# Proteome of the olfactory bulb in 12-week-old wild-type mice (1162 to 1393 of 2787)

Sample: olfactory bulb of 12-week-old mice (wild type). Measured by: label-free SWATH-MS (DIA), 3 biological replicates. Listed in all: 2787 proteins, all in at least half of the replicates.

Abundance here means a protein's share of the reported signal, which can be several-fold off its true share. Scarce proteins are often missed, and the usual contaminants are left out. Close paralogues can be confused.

- Opcml – Opioid-binding protein/cell adhesion molecule-like [Q6DFY2]	0.013%
- Myg1 – MYG1 exonuclease [Q9JK81]	0.013%
- Kars – Lysine--tRNA ligase (EC 6.1.1.6) (Lysyl-tRNA synthetase) [Q8R2P8]	0.013%
- Cadm1 – Cell adhesion molecule 1 (Cell adhesion molecule 1 transcript variant 8abc) [E9PYN1]	0.013%
- Dazap1 – DAZ-associated protein 1 [Q3UGB5]	0.013%
- Ttll12 – Tubulin--tyrosine ligase-like protein 12 [Q3UDE2]	0.013%
- Rdx – Radixin [A0A5F8MPB9]	0.013%
- Caprin1 – Caprin-1 [Q60865]	0.013%
- Vcan – Versican core protein [E9PYH0]	0.013%
- Psme1 – Proteasome activator complex subunit 1 [G3UXZ5]	0.013%
- Cstb – Cystatin-B [Q62426]	0.013%
- Itpa – Inosine triphosphate pyrophosphatase [Q9D892]	0.013%
- Ilf3 – Interleukin enhancer-binding factor 3 [A0A1L1STE4]	0.013%
- Pcsk1n – ProSAAS [Q9QXV0]	0.013%
- Mtfp1 – Mitochondrial fission process protein 1 [Q9CRB8]	0.013%
- Rhoa – Transforming protein RhoA [Q9QUI0]	0.013%
- Ewsr1 – RNA-binding protein EWS [Q5SUT0]	0.013%
- Cops5 – COP9 signalosome complex subunit 5 [O35864]	0.012%
- Pip4k2a – Phosphatidylinositol 5-phosphate 4-kinase type-2 alpha [O70172]	0.012%
- Lxn – Latexin [P70202]	0.012%
- Fkbp2 – Peptidyl-prolyl cis-trans isomerase FKBP2 [P45878]	0.012%
- Prmt1 – Protein arginine N-methyltransferase 1 [A0A171KXD3]	0.012%
- Tomm22 – Mitochondrial import receptor subunit TOM22 homolog [Q9CPQ3]	0.012%
- Apmap – Adipocyte plasma membrane-associated protein [Q9D7N9]	0.012%
- Ehd3 – EH domain-containing protein 3 [Q9QXY6]	0.012%
- Tomm40 – Mitochondrial import receptor subunit TOM40 homolog [Q9QYA2]	0.012%
- Snrpa – U1 small nuclear ribonucleoprotein A [Q62189]	0.012%
- Apeh – Acyl-peptide hydrolase (EC 3.4.19.1) (Acylamino-acid-releasing enzyme) (Acylaminoacyl-peptidase) [A0A0R4J107]	0.012%
- Aldh18a1 – Delta-1-pyrroline-5-carboxylate synthase [Q9Z110]	0.012%
- Palm – Paralemmin-1 [Q9Z0P4]	0.012%
- Dnajc11 – DnaJ homolog subfamily C member 11 [Q5U458]	0.012%
- Rpl3 – Large ribosomal subunit protein uL3 [P27659]	0.012%
- Inpp5j – Phosphatidylinositol 4,5-bisphosphate 5-phosphatase A [P59644]	0.012%
- Myh11 – Myosin-11 [E9QPE7]	0.012%
- Rpn2 – Dolichyl-diphosphooligosaccharide--protein glycosyltransferase subunit 2 [Q9DBG6]	0.012%
- Bckdha – 2-oxoisovalerate dehydrogenase subunit alpha (EC 1.2.4.4) (Branched-chain alpha-keto acid dehydrogenase E1 component alpha chain) [Q3U3J1]	0.012%
- Ube2d2 – Ubiquitin-conjugating enzyme E2 D2 [P62838]	0.012%
- Fmod – Fibromodulin [P50608]	0.012%
- Psmd9 – 26S proteasome non-ATPase regulatory subunit 9 [Q9CR00]	0.012%
- Eif4g1 – Eukaryotic translation initiation factor 4 gamma 1 [E9Q9E1]	0.012%
- Vps13c – Intermembrane lipid transfer protein VPS13C [Q8BX70]	0.012%
- Fkbp3 – Peptidyl-prolyl cis-trans isomerase FKBP3 [Q62446]	0.012%
- Ykt6 – Synaptobrevin homolog YKT6 [Q9CQW1]	0.012%
- Dbt – Lipoamide acyltransferase component of branched-chain alpha-keto acid dehydrogenase complex, mitochondrial [P53395]	0.012%
- Srrt – Serrate RNA effector molecule homolog [Q99MR6]	0.012%
- Lztfl1 – Leucine zipper transcription factor-like protein 1 [Q9JHQ5]	0.012%
- Cbx3 – Cbx3 protein (Chromobox protein homolog 3) [Q9DCC5]	0.012%
- Psmc1 – 26S proteasome regulatory subunit 4 [P62192]	0.012%
- Agap2 – Arf-GAP with GTPase, ANK repeat and PH domain-containing protein 2 [Q3UHD9]	0.012%
- Copb2 – Coatomer subunit beta' [O55029]	0.012%
- Wdr37 – WD repeat-containing protein 37 [Q8CBE3]	0.012%
- Mmut – Methylmalonyl-CoA mutase, mitochondrial [P16332]	0.012%
- Eps15l1 – Epidermal growth factor receptor substrate 15-like 1 [Q60902]	0.012%
- Trappc3 – Trafficking protein particle complex subunit 3 [O55013]	0.012%
- Gaa – Lysosomal alpha-glucosidase [P70699]	0.012%
- Adgrl3 – Adhesion G protein-coupled receptor L3 [D3YTW7]	0.012%
- Mtx1 – Metaxin-1 [F7C846]	0.012%
- Pcyox1 – Prenylcysteine oxidase 1 [Q9CQF9]	0.012%
- Prxl2b – Prostamide/prostaglandin F synthase [Q9DB60]	0.012%
- Nfs1 – Cysteine desulfurase [Q9Z1J3]	0.012%
- Lnpep – Leucyl-cystinyl aminopeptidase [Q8C129]	0.012%
- Snu13 – NHP2-like protein 1 [Q9D0T1]	0.012%
- Nedd4 – E3 ubiquitin-protein ligase NEDD4 [P46935]	0.012%
- Cd81 – CD81 antigen [P35762]	0.012%
- Klc2 – Kinesin light chain [Q91YS4]	0.012%
- Farp1 – FERM, ARHGEF and pleckstrin domain-containing protein 1 [F8VPU2]	0.012%
- Rpl4 – Large ribosomal subunit protein uL4 [Q9D8E6]	0.011%
- Gsk3a – [Tau protein] kinase (EC 2.7.11.26) [D3Z7E5]	0.011%
- Fam98b – Protein FAM98B [Q80VD1]	0.011%
- Ctnna1 – Catenin alpha-1 [P26231]	0.011%
- Fam169a – Soluble lamin-associated protein of 75 kDa [Q5XG69]	0.011%
- Acss1 – Acetyl-coenzyme A synthetase 2-like, mitochondrial [Q99NB1]	0.011%
- Gria2 – Glutamate receptor 2 [P23819]	0.011%
- Synpo – Synaptopodin [Q8CC35]	0.011%
- Ahsg – Alpha-2-HS-glycoprotein [P29699]	0.011%
- Ptgr3 – Prostaglandin reductase-3 [Q8BGC4]	0.011%
- Psmd6 – 26S proteasome non-ATPase regulatory subunit 6 [Q99JI4]	0.011%
- Gcdh – Glutaryl-CoA dehydrogenase, mitochondrial [A0A0A0MQ68]	0.011%
- Sarm1 – NAD(+) hydrolase SARM1 [Q6PDS3]	0.011%
- Chmp4b – Charged multivesicular body protein 4b [Q9D8B3]	0.011%
- Tcea1 – Transcription elongation factor A protein 1 [P10711]	0.011%
- Myo18a – Unconventional myosin-XVIIIa [K3W4L0]	0.011%
- Carns1 – Carnosine synthase 1 [E9PX09]	0.011%
- Rpl11 – Large ribosomal subunit protein uL5 [Q9CXW4]	0.011%
- Ppm1a – Protein phosphatase 1A [P49443]	0.011%
- Huwe1 – HECT-type E3 ubiquitin transferase (EC 2.3.2.26) [A2AFQ0]	0.011%
- Cops3 – COP9 signalosome complex subunit 3 [O88543]	0.011%
- Phpt1 – 14 kDa phosphohistidine phosphatase [Q9DAK9]	0.011%
- Tiam2 – Rho guanine nucleotide exchange factor TIAM2 [Q6ZPF3]	0.011%
- Prkce – Protein kinase C epsilon type [P16054]	0.011%
- Lrba – Lipopolysaccharide-responsive and beige-like anchor protein [E9Q3Y4]	0.011%
- Sugp2 – SURP and G-patch domain-containing protein 2 [Q8CH09]	0.011%
- Rps26 – Small ribosomal subunit protein eS26 [P62855]	0.011%
- Slc2a1 – Solute carrier family 2, facilitated glucose transporter member 1 [P17809]	0.011%
- Api5 – Apoptosis inhibitor 5 [O35841]	0.011%
- Acadsb – Short/branched chain specific acyl-CoA dehydrogenase, mitochondrial [Q9DBL1]	0.011%
- Agl – Glycogen debranching enzyme [F8VPN4]	0.011%
- Shroom2 – Protein Shroom2 (SHROOM2) [A7TU71]	0.011%
- Gabra1 – Gamma-aminobutyric acid receptor subunit alpha-1 [P62812]	0.011%
- Wdr47 – WD repeat-containing protein 47 [Q8CGF6]	0.011%
- Bag5 – BAG family molecular chaperone regulator 5 [Q8CI32]	0.011%
- Ezr – Ezrin [P26040]	0.011%
- Cat – Catalase [P24270]	0.011%
- Pdia4 – Protein disulfide-isomerase A4 (EC 5.3.4.1) (Endoplasmic reticulum resident protein 72) [A0A0R4J0Z1]	0.011%
- Ube2i – SUMO-conjugating enzyme UBC9 [P63280]	0.011%
- Abcb1a – ATP-dependent translocase ABCB1 [P21447]	0.011%
- Mrps26 – Small ribosomal subunit protein mS26 [Q80ZS3]	0.011%
- Snx27 – Sorting nexin-27 [Q3UHD6]	0.011%
- Bub3 – Mitotic checkpoint protein BUB3 [A0A140LHA2]	0.011%
- Sf3b2 – Splicing factor 3B subunit 2 [Q3UJB0]	0.011%
- Eif3h – Eukaryotic translation initiation factor 3 subunit H [Q91WK2]	0.011%
- Pdxdc1 – Pyridoxal-dependent decarboxylase domain-containing protein 1 [Q99K01]	0.011%
- Rap1gap2 – Rap1 GTPase-activating protein 2 [A0A571BED8]	0.011%
- Fdps – Farnesyl pyrophosphate synthase [Q920E5]	0.011%
- Pbx1 – Pre-B-cell leukemia transcription factor 1 [P41778]	0.011%
- Arhgef7 – Rho guanine nucleotide exchange factor 7 [Q9ES28]	0.011%
- Etf1 – Eukaryotic peptide chain release factor subunit 1 [Q8BWY3]	0.011%
- Mccc2 – Methylcrotonoyl-CoA carboxylase beta chain, mitochondrial [Q3ULD5]	0.011%
- Tnpo3 – Transportin-3 [Q6P2B1]	0.011%
- Rpl9 – 60S ribosomal protein L9 [A0A0G2JES3]	0.011%
- Clvs1 – Clavesin-1 [Q9D4C9]	0.011%
- Ddost – Dolichyl-diphosphooligosaccharide--protein glycosyltransferase 48 kDa subunit [O54734]	0.011%
- Ssr1 – Signal sequence receptor subunit alpha (Translocon-associated protein subunit alpha) [A0A286YDB7]	0.011%
- Scamp5 – Secretory carrier-associated membrane protein 5 [Q9JKD3]	0.011%
- Gabarapl2 – Gamma-aminobutyric acid receptor-associated protein-like 2 [P60521]	0.011%
- Rheb – GTP-binding protein Rheb [Q921J2]	0.011%
- Strap – Serine-threonine kinase receptor-associated protein [Q9Z1Z2]	0.011%
- Atp6v1g1 – V-type proton ATPase subunit G 1 [Q9CR51]	0.011%
- Maob – Amine oxidase [flavin-containing] B [Q8BW75]	0.011%
- Rps17 – Small ribosomal subunit protein eS17 [P63276]	0.011%
- Cadm4 – Cell adhesion molecule 4 [Q8R464]	0.011%
- Hspg2 – Basement membrane-specific heparan sulfate proteoglycan core protein [E9PZ16]	0.011%
- Hdlbp – Vigilin [Q8VDJ3]	0.011%
- Wdfy1 – WD repeat and FYVE domain-containing protein 1 [E9Q4P1]	0.011%
- Arf5 – ADP-ribosylation factor 5 [P84084]	0.011%
- G3bp2 – Ras GTPase-activating protein-binding protein 2 [P97379]	0.011%
- Elob – Elongin-B [P62869]	0.011%
- Sec24b – Sec24-related gene family, member B (S. cerevisiae) [Q80ZX0]	0.011%
- Aimp1 – Aminoacyl tRNA synthase complex-interacting multifunctional protein 1 [Q3UZG4]	0.011%
- Scfd1 – Sec1 family domain-containing protein 1 [Q8BRF7]	0.011%
- Msn – Moesin [P26041]	0.011%
- Ppfia2 – Liprin-alpha-2 [B8QI34]	0.011%
- Nit2 – Omega-amidase NIT2 [Q9JHW2]	0.011%
- Celf1 – CUGBP Elav-like family member 1 [A0A0R4J0T5]	0.01%
- Ank2 – Ankyrin-2 [S4R2F3]	0.01%
- Mag – Myelin-associated glycoprotein [P20917]	0.01%
- Csde1 – Cold shock domain-containing protein E1 (Csde1 protein) [Q8JZN2]	0.01%
- Tpr – Nucleoprotein TPR [F6ZDS4]	0.01%
- Celf2 – CUGBP Elav-like family member 2 [V9GX43]	0.01%
- Alg2 – Alpha-1,3/1,6-mannosyltransferase ALG2 [Q9DBE8]	0.01%
- Slc4a1 – Band 3 anion transport protein [P04919]	0.01%
- Nfu1 – NFU1 iron-sulfur cluster scaffold homolog, mitochondrial [A0A0N4SUH8]	0.01%
- Prkacb – cAMP-dependent protein kinase catalytic subunit beta [P68181]	0.01%
- Tgm2 – Protein-glutamine gamma-glutamyltransferase 2 [P21981]	0.01%
- Strn – Striatin [O55106]	0.01%
- Septin4 – Septin-4 [A0A5F8MP96]	0.01%
- Ptk2b – Protein-tyrosine kinase 2-beta [Q9QVP9]	0.01%
- Abhd12 – Lysophosphatidylserine lipase ABHD12 [Q99LR1]	0.01%
- Gclc – Glutamate--cysteine ligase catalytic subunit [P97494]	0.01%
- Hsd17b8 – (3R)-3-hydroxyacyl-CoA dehydrogenase [P50171]	0.01%
- Vgf – Neurosecretory protein VGF [Q0VGU4]	0.01%
- Prpf8 – Pre-mRNA-processing-splicing factor 8 [Q99PV0]	0.01%
- Cfl2 – Cofilin-2 [P45591]	0.01%
- Nomo1 – BOS complex subunit NOMO1 [Q6GQT9]	0.01%
- Sult4a1 – Sulfotransferase 4A1 [P63046]	0.01%
- Txndc17 – Thioredoxin domain-containing protein 17 [Q9CQM5]	0.01%
- Tceal5 – Transcription elongation factor A protein-like 5 [Q8CCT4]	0.01%
- Abl2 – Tyrosine-protein kinase (EC 2.7.10.2) [F8VQH0]	0.01%
- Gnaz – Guanine nucleotide-binding protein G(z) subunit alpha [O70443]	0.01%
- Pdcd5 – Programmed cell death protein 5 [P56812]	0.01%
- Grin2b – Glutamate receptor ionotropic, NMDA 2B [G3X9V4]	0.01%
- Slc44a2 – Choline transporter-like protein 2 [Q8BY89]	0.01%
- Cdv3 – Protein CDV3 [Q4VAA2]	0.01%
- Ufd1 – Ubiquitin recognition factor in ER-associated degradation protein 1 [P70362]	0.01%
- Agap3 – Arf-GAP with GTPase, ANK repeat and PH domain-containing protein 3 [F8VQE9]	0.01%
- Pfdn5 – Prefoldin subunit 5 [Q9WU28]	0.01%
- Eif3j2 – Eukaryotic translation initiation factor 3 subunit J-B [Q66JS6]	0.01%
- Rab5a – Ras-related protein Rab-5A [Q9CQD1]	0.01%
- Stx7 – Syntaxin-7 [Q8BH40]	0.01%
- Hpcal1 – Hippocalcin-like protein 1 [P62748]	0.01%
- Arl6ip5 – PRA1 family protein 3 [Q8R5J9]	0.01%
- Mpc2 – Mitochondrial pyruvate carrier 2 [Q9D023]	0.01%
- Sephs1 – Selenide, water dikinase 1 [Q8BH69]	0.01%
- Nucb1 – Nucleobindin-1 [Q02819]	0.01%
- Mapre3 – Microtubule-associated protein RP/EB family member 3 [Q6PER3]	0.01%
- Sparcl1 – SPARC-like protein 1 [P70663]	0.01%
- Qki – KH domain-containing RNA-binding protein QKI [Q9QYS9]	0.0099%
- Sh3glb1 – Endophilin-B1 (SH3 domain-containing GRB2-like protein B1) [A0A0G2JEC4]	0.0099%
- Nrd1 – Nardilysin, N-arginine dibasic convertase, NRD convertase 1 [A6PWC3]	0.0099%
- Uba3 – NEDD8-activating enzyme E1 catalytic subunit [Q8C878]	0.0099%
- Hnrnpc – Heterogeneous nuclear ribonucleoproteins C1/C2 [Q9Z204]	0.0099%
- Cars1 – Cysteine--tRNA ligase, cytoplasmic [Q9ER72]	0.0099%
- Gigyf2 – GRB10-interacting GYF protein 2 [G3UYG6]	0.0099%
- Capns1 – Calpain small subunit 1 [O88456]	0.0098%
- Pde4a – 3',5'-cyclic-AMP phosphodiesterase 4A [O89084]	0.0098%
- Nceh1 – Neutral cholesterol ester hydrolase 1 [Q8BLF1]	0.0098%
- Txndc5 – Thioredoxin domain-containing protein 5 [E9PXX7]	0.0098%
- Ppp6c – Serine/threonine-protein phosphatase 6 catalytic subunit [Q9CQR6]	0.0098%
- Rps14 – Small ribosomal subunit protein uS11 [P62264]	0.0098%
- Mtarc2 – Mitochondrial amidoxime reducing component 2 [Q922Q1]	0.0098%
- Stard10 – START domain-containing protein 10 [E9PVP0]	0.0098%
- Aldh4a1 – Delta-1-pyrroline-5-carboxylate dehydrogenase, mitochondrial [Q8CHT0]	0.0097%
- Prune2 – Protein prune homolog 2 [Q52KR3]	0.0097%
- Rps5 – Small ribosomal subunit protein uS7 [P97461]	0.0097%
- Trap1 – Heat shock protein 75 kDa, mitochondrial [Q9CQN1]	0.0097%
- Blvrb – Flavin reductase (NADPH) [Q923D2]	0.0097%
- Vac14 – Protein VAC14 homolog [Q80WQ2]	0.0097%
- Rhob – Rho-related GTP-binding protein RhoB [P62746]	0.0097%
- Eif3l – Eukaryotic translation initiation factor 3 subunit L [Q8QZY1]	0.0097%
- Pdap1 – 28 kDa heat- and acid-stable phosphoprotein [Q3UHX2]	0.0097%
- Reps1 – RalBP1-associated Eps domain-containing protein 1 [O54916]	0.0097%
- Akr1b10 – Aldo-keto reductase family 1, member B10 (aldose reductase) [G5E895]	0.0097%
- Myh14 – Myosin-14 [K3W4R2]	0.0097%
- Elavl3 – ELAV-like protein 3 [Q60900]	0.0096%
- Rps25 – 40S ribosomal protein S25 [A0A1L1SQA8]	0.0096%
- Hgs – Hepatocyte growth factor-regulated tyrosine kinase substrate [Q3UMA3]	0.0096%
- Coq9 – Ubiquinone biosynthesis protein COQ9, mitochondrial [Q8K1Z0]	0.0096%
- Rtn3 – Reticulon-3 [Q9ES97]	0.0096%
- Ppp1r12a – Protein phosphatase 1 regulatory subunit 12A [Q9DBR7]	0.0095%
- Ddx39a – ATP-dependent RNA helicase DDX39A [Q8VDW0]	0.0095%
- Cdc42bpb – Serine/threonine-protein kinase MRCK beta [Q7TT50]	0.0095%
- Mrpl12 – Large ribosomal subunit protein bL12m [Q9DB15]	0.0095%
- Prps1l3 – Ribose-phosphate diphosphokinase (EC 2.7.6.1) [G3UXL2]	0.0095%
- Me2 – NAD-dependent malic enzyme, mitochondrial [Q99KE1]	0.0095%
- Gabrg2 – Gamma-aminobutyric acid receptor subunit gamma-2 [P22723]	0.0095%
- Prune1 – Exopolyphosphatase PRUNE1 [Q8BIW1]	0.0095%
- Map2k4 – Dual specificity mitogen-activated protein kinase kinase 4 [P47809]	0.0095%
- Ddx46 – Probable ATP-dependent RNA helicase DDX46 [Q569Z5]	0.0095%
- Rpl23 – Large ribosomal subunit protein uL14 [P62830]	0.0095%
- Gpx1 – Glutathione peroxidase 1 [P11352]	0.0095%
- Ass1 – Argininosuccinate synthase [P16460]	0.0094%
- Ppt1 – Palmitoyl-protein thioesterase 1 [O88531]	0.0094%